## PF3D7_1244200 General transcription factor IIH subunit 4 in Plasmodium falciparum

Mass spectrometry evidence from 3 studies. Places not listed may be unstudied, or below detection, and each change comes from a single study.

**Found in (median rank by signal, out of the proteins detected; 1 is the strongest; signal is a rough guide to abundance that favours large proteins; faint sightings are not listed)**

cultured cells [#1800 of 3800 (2 studies, 1500 to 2100)]
gametocytes [#2000 of 4300 (1 study)]
asexual blood stage (Plasmodium falciparum with Homo sapiens) [#2700 of 5900 (1 study)]